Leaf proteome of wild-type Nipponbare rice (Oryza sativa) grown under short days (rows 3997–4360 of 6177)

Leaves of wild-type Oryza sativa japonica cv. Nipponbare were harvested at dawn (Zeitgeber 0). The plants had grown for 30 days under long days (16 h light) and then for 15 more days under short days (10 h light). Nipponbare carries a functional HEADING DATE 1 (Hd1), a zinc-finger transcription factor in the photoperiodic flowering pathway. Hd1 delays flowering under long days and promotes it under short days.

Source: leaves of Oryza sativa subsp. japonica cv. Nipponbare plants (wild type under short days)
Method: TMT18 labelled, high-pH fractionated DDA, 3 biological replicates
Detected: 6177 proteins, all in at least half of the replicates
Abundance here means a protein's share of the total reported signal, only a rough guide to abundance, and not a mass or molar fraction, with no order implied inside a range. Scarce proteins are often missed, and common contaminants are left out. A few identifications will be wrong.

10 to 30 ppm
gene	protein
49D11.11	Os02g0708400 protein
abp	Auxin-binding protein
AGO16	Protein argonaute 16
AOX1A	Ubiquinol oxidase 1a, mitochondrial
AP25	Aspartyl protease 25
ATG8C	Autophagy-related protein 8C
B1052H09.123	Protein RER1
B1066G12.20-1	Os01g0242900 protein
BIO3-BIO1	Bifunctional dethiobiotin synthetase/7,8-diamino-pelargonic acid aminotransferase, mitochondrial
CDKF-1	Cyclin-dependent kinase F-1
CDT4	Protein CADMIUM TOLERANCE 4
CESA1	Probable cellulose synthase A catalytic subunit 1 [UDP-forming]
CESA8	Probable cellulose synthase A catalytic subunit 8 [UDP-forming]
CHMP1	ESCRT-related protein CHMP1
CML13	Probable calcium-binding protein CML13
CML8	Probable calcium-binding protein CML8
CPK12	Calcium-dependent protein kinase 12
CRK6	Cysteine-rich receptor-like protein kinase 6
CSLH1	Cellulose synthase-like protein H1
DBR1	Lariat debranching enzyme
DRB1	Double-stranded RNA-binding protein 1
DRB3	Double-stranded RNA-binding protein 3
eIF4E	Eukaryotic translation initiation factor 4E-1
EXPA4	Expansin-A4
GH3.7	Probable indole-3-acetic acid-amido synthetase GH3.7
GPA3	Protein GLUTELIN PRECURSOR ACCUMULATION 3
GSTU1	Probable glutathione S-transferase GSTU1
HCT1	Hydroxycinnamoyltransferase 1
IRL4	Plant intracellular Ras-group-related LRR protein 4
ISPF	2-C-methyl-D-erythritol 2,4-cyclodiphosphate synthase, chloroplastic
KATNA1	Katanin p60 ATPase-containing subunit A1
KMK0024M20.9	Os06g0156600 protein
LOC_Os03g01150	Os03g0101100 protein
LOC_Os03g06880	Os03g0164700 protein
LOC_Os03g06980	Expressed protein
LOC_Os03g09280	Chitin-inducible gibberellin-responsive protein 2, putative, expressed
LOC_Os03g11460	Expressed protein
LOC_Os03g11980	Beta-hexosaminidase
LOC_Os03g12560	Expressed protein
LOC_Os03g14860	G-patch domain containing protein, expressed
LOC_Os03g17634	Os03g0284900 protein
LOC_Os03g18850	Os03g0300400 protein
LOC_Os03g20640	Expressed protein
LOC_Os03g21230	Os03g0329700 protein
LOC_Os03g24060	Mitochondrial fission 1 protein
LOC_Os03g27250	Os03g0389900 protein
LOC_Os03g30092	Expressed protein
LOC_Os03g31170	Inosine-uridine preferring nucleoside hydrolase family protein, expressed
LOC_Os03g36530	L-gulonolactone oxidase
LOC_Os03g42130	Os03g0618300 protein
LOC_Os03g46480	Os03g0667700 protein
LOC_Os03g48090	Os03g0685600 protein
LOC_Os03g49230	N-acetyltransferase 5, putative, expressed
LOC_Os03g50080	peptidylprolyl isomerase
LOC_Os03g53270	Os03g0744600 protein
LOC_Os03g54000	Oligopeptide transporter 3, putative, expressed
LOC_Os03g57040	AP complex subunit sigma
LOC_Os03g57100	Os03g0784400 protein
LOC_Os03g59320	Expressed protein
LOC_Os03g59710	Os03g0811700 protein
LOC_Os03g63670	Expressed protein
LOC_Os03g64300	Os03g0860900 protein
LOC_Os10g17454	Os10g0321700 protein
LOC_Os10g22570	Cellulase containing protein, expressed
LOC_Os10g26660	Protein HGH1 homolog
LOC_Os10g38970	Expressed protein
LOC_Os10g39150	Expressed protein
LOC_Os10g41340	Os10g0563000 protein
LOC_Os10g41749	CrcB-like protein, expressed
LOC_Os11g07960	Os11g0182200 protein
LOC_Os11g11020	Expressed protein
LOC_Os11g11490	Os11g0222000 protein
LOC_Os11g12000	NBS-LRR disease resistance protein, putative, expressed
LOC_Os11g34850	Maf family protein, putative, expressed
LOC_Os11g39190	NB-ARC domain containing protein, expressed
LOC_Os11g39220	Acyl-coenzyme A oxidase
LOC_Os11g47320	Expressed protein
LOC_Os12g01500	Os12g0105700 protein
LOC_Os12g03340	Expressed protein
LOC_Os12g05420	Calmodulin-binding family protein, putative, expressed
LOC_Os12g06020	Dcp1-like decapping family protein, expressed
LOC_Os12g07450	Os12g0172500 protein
LOC_Os12g17070	Radical S-adenosyl methionine domain-containing protein 1, mitochondrial
LOC_Os12g22620	Endonuclease/Exonuclease/phosphatase family protein, expressed
LOC_Os12g27070	Co-chaperone Hsc20 family protein, expressed
LOC_Os12g40530	Os12g0597300 protein
LOC_Os12g42300	Os12g0617800 protein
LOC_Os12g42850	Amino acid permease family protein, putative, expressed
LOX1.1	Linoleate 9S-lipoxygenase 2
LST8	Target of rapamycin complex subunit LST8
MPK3	Mitogen-activated protein kinase 3
MSBP1	Membrane steroid-binding protein 1
MSRB3	Peptide methionine sulfoxide reductase B3, chloroplastic
MST3	Sugar transport protein MST3
ndhA	NAD(P)H-quinone oxidoreductase subunit 1, chloroplastic
Os01g0106800	Os01g0106800 protein
Os01g0119500	Os01g0119500 protein
Os01g0124000	Os01g0124000 protein
Os01g0141100	Os01g0141100 protein
Os01g0173900	Os01g0173900 protein
Os01g0205300	Os01g0205300 protein
Os01g0223200	Os01g0223200 protein
Os01g0235700	Os01g0235700 protein
Os01g0239100	Heat shock protein
Os01g0269100	Os01g0269100 protein
Os01g0270100	Cysteine proteinase inhibitor 12
Os01g0303200	Os01g0303200 protein
Os01g0314300	MCT-1 protein-like
Os01g0361500	Os01g0361500 protein
Os01g0369700	glutathione transferase
Os01g0382700	Os01g0382700 protein
Os01g0507300	Os01g0507300 protein
Os01g0575500	Os01g0575500 protein
Os01g0593500	Os01g0593500 protein
Os01g0598600	Nucleoid DNA-binding protein cnd41-like
Os01g0613900	Os01g0613900 protein
Os01g0616600	Os01g0616600 protein
Os01g0660300	Pyruvate kinase
Os01g0712700	cytidine deaminase
Os01g0714900	Os01g0714900 protein
Os01g0716800	Os01g0716800 protein
Os01g0720400	Os01g0720400 protein
Os01g0729100	Os01g0729100 protein
Os01g0730500	Os01g0730500 protein
Os01g0730800	Os01g0730800 protein
Os01g0776600	Purple acid phosphatase
Os01g0782200	Os01g0782200 protein
Os01g0805000	Os01g0805000 protein
Os01g0819400	Os01g0819400 protein
Os01g0839300	Os01g0839300 protein
Os01g0846800	Os01g0846800 protein
Os01g0850900	Os01g0850900 protein
Os01g0901200	Os01g0901200 protein
Os01g0906200	Os01g0906200 protein
Os01g0914800	Leaf senescence protein-like
Os01g0930000	Os01g0930000 protein
Os01g0949750	glutathione transferase
Os02g0104700	Putative nitric oxide synthase
Os02g0117200	Os02g0117200 protein
Os02g0126800	Golgi SNAP receptor complex member 1
Os02g0147300	Os02g0147300 protein
Os02g0168100	Os02g0168100 protein
Os02g0179300	Ubiquitin receptor RAD23
Os02g0186800	Os02g0186800 protein
Os02g0191700	Os02g0191700 protein
Os02g0202300	Os02g0202300 protein
Os02g0203000	Os02g0203000 protein
Os02g0206700	Glycosyltransferase
Os02g0223700	Os02g0223700 protein
Os02g0224400	Os02g0224400 protein
Os02g0235900	Os02g0235900 protein
Os02g0307800	Os02g0307800 protein
Os02g0319300	Os02g0319300 protein
Os02g0320300	Chalcone-flavonone isomerase family protein
Os02g0448400	Os02g0448400 protein
Os02g0475300	Os02g0475300 protein
Os02g0503100	Os02g0503100 protein
Os02g0510000	Os02g0510000 protein
Os02g0510100	Os02g0510100 protein
Os02g0556600	Os02g0556600 protein
Os02g0581300	ASC1-like protein 1
Os02g0593500	Phosphate transporter
Os02g0618250	Nucleolar protein 10
Os02g0638400	Os02g0638400 protein
Os02g0639000	protein-serine/threonine phosphatase
Os02g0715400	Os02g0715400 protein
Os02g0723300	Os02g0723300 protein
Os02g0733800	Os02g0733800 protein
Os02g0740300	Os02g0740300 protein
Os02g0740400	Os02g0740400 protein
Os02g0743500	Os02g0743500 protein
Os02g0788500	Os02g0788500 protein
Os02g0803200	Os02g0803200 protein
Os02g0805000	Os02g0805000 protein
Os02g0814800	Os02g0814800 protein
Os02g0816500	Tubulin-specific chaperone A
Os02g0822100	Os02g0822100 protein
Os03g0104400	Os03g0104400 protein
Os03g0138100	Os03g0138100 protein
Os03g0157600	Os03g0157600 protein
Os03g0255000	Os03g0255000 protein
Os03g0268000	Serine/threonine-protein phosphatase PP1
Os03g0281600	Os03g0281600 protein
Os03g0370250	Os03g0370250 protein
Os03g0397600	Os03g0397600 protein
Os03g0440200	Os03g0440200 protein
Os03g0580200	Os03g0580200 protein
Os03g0602600	Os03g0602600 protein
Os03g0656100	Os03g0656100 protein
Os03g0700400	Putative linoleate 9S-lipoxygenase 3
Os03g0729100	Os03g0729100 protein
Os03g0737800	Vacuolar protein sorting-associated protein 51 homolog
Os03g0738900	Os03g0738900 protein
Os03g0800700	Thioredoxin H2-2
Os03g0805600	Os03g0805600 protein
Os03g0807500	Os03g0807500 protein
Os03g0860600	Os03g0860600 protein
Os04g0110300	Os04g0110300 protein
Os04g0117600	tRNA-dihydrouridine(47) synthase [NAD(P)(+)]-like
Os04g0175900	Probable inactive methyltransferase Os04g0175900
Os04g0244400	Prostaglandin E synthase 2
Os04g0303900	Os04g0303900 protein
Os04g0388500	Os04g0388500 protein
Os04g0394300	Zinc finger CCCH domain-containing protein 27
Os04g0436100	Os04g0436100 protein
Os04g0446300	Signal peptidase complex subunit 2
Os04g0502900	Os04g0502900 protein
Os04g0524400	Os04g0524400 protein
Os04g0525000	Os04g0525000 protein
Os04g0525900	Os04g0525900 protein
Os04g0551700	Os04g0551700 protein
Os04g0635800	Os04g0635800 protein
Os04g0636700	Os04g0636700 protein
Os04g0643000	Os04g0643000 protein
Os04g0692200	Os04g0692200 protein
Os05g0117864	Os05g0117864 protein
Os05g0123200	Os05g0123200 protein
Os05g0129900	Os05g0129900 protein
Os05g0159000	HECT-type E3 ubiquitin transferase
Os05g0160000	Os05g0160000 protein
Os05g0160100	Os05g0160100 protein
Os05g0256500	Os05g0256500 protein
Os05g0272900	Endoplasmic reticulum transmembrane protein
Os05g0292800	Os05g0292800 protein
Os05g0305100	Os05g0305100 protein
Os05g0357200	Os05g0357200 protein
Os05g0388400	Putative NAD kinase 3
Os05g0400400	Complex III subunit 9
Os05g0443300	Os05g0443300 protein
Os05g0455600	PRA1 family protein
Os05g0467300	Os05g0467300 protein
Os05g0468600	Os05g0468600 protein
Os05g0509300	Os05g0509300 protein
Os05g0510700	Os05g0510700 protein
Os05g0567100	Aspartic proteinase oryzasin-1
Os05g0574700	Os05g0574700 protein
Os06g0102300	glutathione gamma-glutamylcysteinyltransferase
Os06g0118800	Os06g0118800 protein
Os06g0121200	Os06g0121200 protein
Os06g0128200	LIMR family protein Os06g0128200
Os06g0150100	Os06g0150100 protein
Os06g0150400	Os06g0150400 protein
Os06g0168000	Metaxin
Os06g0174400	Os06g0174400 protein
Os06g0187500	Glycosyltransferase
Os06g0214800	Os06g0214800 protein
Os06g0225100	Os06g0225100 protein
Os06g0233400	Defective in cullin neddylation protein
Os06g0246000	G-box binding protein
Os06g0256200	Os06g0256200 protein
Os06g0318200	Os06g0318200 protein
Os06g0327300	Thioredoxin reductase NTRA
Os06g0498900	Os06g0498900 protein
Os06g0623600	Os06g0623600 protein
Os06g0647100	50S ribosomal protein L35
Os06g0670500	Peptidyl-prolyl cis-trans isomerase
Os06g0696600	Xyloglucan endotransglucosylase/hydrolase
Os06g0712400	Os06g0712400 protein
Os06g0713100	Os06g0713100 protein
Os07g0124600	Os07g0124600 protein
Os07g0189800	Os07g0189800 protein
Os07g0193600	Os07g0193600 protein
Os07g0208600	Os07g0208600 protein
Os07g0211800	Os07g0211800 protein
Os07g0409100	Os07g0409100 protein
Os07g0486500	Os07g0486500 protein
Os07g0489200	Glycosyltransferase
Os07g0489800	Os07g0489800 protein
Os07g0490600	Os07g0490600 protein
Os07g0503900	Glycosyltransferase
Os07g0507300	Os07g0507300 protein
Os07g0516900	Os07g0516900 protein
Os07g0533000	Os07g0533000 protein
Os07g0543100	Beta-amylase
Os07g0562800	Os07g0562800 protein
Os07g0565700	Os07g0565700 protein
Os07g0601600	Os07g0601600 protein
Os07g0602900	Ninja-family protein Os07g0602900
Os07g0608300	Os07g0608300 protein
Os07g0634200	Os07g0634200 protein
Os07g0647100	Os07g0647100 protein
Os07g0673400	Os07g0673400 protein
Os07g0687100	Os07g0687100 protein
Os07g0687500	Os07g0687500 protein
Os08g0100700	Os08g0100700 protein
Os08g0109100	Os08g0109100 protein
Os08g0109900	Os08g0109900 protein
Os08g0111200	Non-lysosomal glucosylceramidase
Os08g0130600	Os08g0130600 protein
Os08g0157100	Os08g0157100 protein
Os08g0180500	Os08g0180500 protein
Os08g0192900	Nucleolin 1
Os08g0203400	Os08g0203400 protein
Os08g0243900	Os08g0243900 protein
Os08g0250200	Os08g0250200 protein
Os08g0282000	Os08g0282000 protein
Os08g0335000	Os08g0335000 protein
Os08g0379300	Os08g0379300 protein
Os08g0387500	Os08g0387500 protein
Os08g0392100	Os08g0392100 protein
Os08g0407000	Os08g0407000 protein
Os08g0417100	Os08g0417100 protein
Os08g0422300	Os08g0422300 protein
Os08g0425200	Os08g0425200 protein
Os08g0451000	Conserved oligomeric Golgi complex subunit 3
Os08g0475000	Os08g0475000 protein
Os08g0478100	Os08g0478100 protein
Os08g0504400	Os08g0504400 protein
Os08g0542600	Os08g0542600 protein
Os08g0547100	Probable 6-phosphogluconolactonase 3, chloroplastic
Os08g0555200	Transmembrane 9 superfamily member
Os09g0244900	Os09g0244900 protein
Os09g0298400	Os09g0298400 protein
Os09g0322000	Os09g0322000 protein
Os09g0345700	Probable NADH kinase
Os09g0373000	Mitochondrial pyruvate carrier
Os09g0401600	Os09g0401600 protein
Os09g0407900	Os09g0407900 protein
Os09g0419200	Os09g0419200 protein
Os09g0439500	Chlorophyll a-b binding protein, chloroplastic
Os09g0444200	Os09g0444200 protein
Os09g0455500	Os09g0455500 protein
Os09g0462100	Os09g0462100 protein
Os09g0488700	Os09g0488700 protein
Os09g0491788	Os09g0491788 protein
Os09g0505300	Acyl-[acyl-carrier-protein] hydrolase
Os09g0533600	Os09g0533600 protein
Os09g0569200	Beta-amylase
Os10g0190800	Os10g0190800 protein
Os10g0392700	Os10g0392700 protein
Os10g0397400	Os10g0397400 protein
Os10g0415800	Acylamino-acid-releasing enzyme 2
Os10g0509000	Os10g0509000 protein
Os10g0556600	Os10g0556600 protein
Os10g0568900	Os10g0568900 protein
Os11g0275000	Os11g0275000 protein
Os11g0592800	CDK5RAP1-like protein
Os11g0606500	Os11g0606500 protein
Os11g0704700	Os11g0704700 protein
Os12g0105200	Ribosome assembly factor mrt4
Os12g0129400	Os12g0129400 protein
Os12g0283800	Os12g0283800 protein
Os12g0528400	Os12g0528400 protein
Os12g0597600	Os12g0597600 protein
OSJNBb0044I14.4	Os10g0405100 protein
OSJNBb0111K12.9	'putative pentatricopeptide (PPR) repeat-containing protein, PF01535'
P0046E05.18-1	Os01g0750800 protein
P0402A09.21	Os01g0102300 protein
P0512C01.49-2	Os01g0763700 protein
PRMT6.1	Probable protein arginine N-methyltransferase 6.1
PSY2	Phytoene synthase 2, chloroplastic
RAPTOR2	Regulatory-associated protein of TOR 2
RFC1	Replication factor C subunit 1
RLK10	LysM domain receptor-like kinase 10
RNC1	Ribonuclease III domain-containing protein RNC1, chloroplastic
SDH6	Succinate dehydrogenase subunit 6, mitochondrial
SERK4	LRR receptor kinase SERK2
SLT2	Os01g0151100 protein
Smt2-1	24-methylenesterol C-methyltransferase 2
SPDSYN1	Spermidine synthase 1
SUT2	Sucrose transport protein SUT2
TAP46	PP2A regulatory subunit TAP46
UGE-1	UDP-glucose 4-epimerase 1
ZHD5	Zinc-finger homeodomain protein 5